## Glycine max LOC100789135 Importin subunit alpha

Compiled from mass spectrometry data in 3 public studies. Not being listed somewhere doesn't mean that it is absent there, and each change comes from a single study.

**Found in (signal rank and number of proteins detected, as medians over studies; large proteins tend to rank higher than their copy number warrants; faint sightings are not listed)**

* alternative protein food — rank 440 of 4300 (1 study)
* leaf — rank 860 of 7200 (1 study)
* root — rank 870 of 5500 (1 study)